**CELE_F53H4.2 DUF19 domain-containing protein, Caenorhabditis elegans**

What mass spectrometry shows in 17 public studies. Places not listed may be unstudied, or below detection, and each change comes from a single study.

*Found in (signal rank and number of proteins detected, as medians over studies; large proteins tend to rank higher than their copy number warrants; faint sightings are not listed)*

- whole organism: #930 of 3800 (7 studies, 160 to 3500)
- whole body: #1100 of 5100 (5 studies, 800 to 2700)
- adult worm: #730 of 2100 (1 study)
- whole animal: #1600 of 4300 (3 studies, 620 to 2200)
- young adult: #3100 of 4900 (1 study)

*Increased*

- adult day 10 vs adult day 1 — single whole adult Caenorhabditis elegans worms — 2-fold (n=10)
- adult day 5 vs adult day 1 — single whole adult Caenorhabditis elegans worms — 2.7-fold (n=11)
- day 5 vs day 1 of adulthood, wild type — whole adult C. elegans worms — 1.6-fold (n=4)
- day 15 vs day 1 of adulthood, wild type — whole adult C. elegans worms — 2.4-fold (n=4)
- daf-2(e1370) vs wild type, both at day 15 of adulthood — whole adult C. elegans worms — 1.8-fold (n=4)
- adult day 12 vs adult day 2, both control RNAi — whole adult Caenorhabditis elegans worms fed E. coli HT115 — 3.7-fold (n=5)

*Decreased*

- ufd-3 mutant vs wild type — whole Caenorhabditis elegans worms — 1.6-fold (n=3)
- cisplatin (300 ug/ml, 6 h) vs untreated, in sek-1 mutants — 1-day-old adult Caenorhabditis elegans sek-1 mutant worms — 1.5-fold (n=4)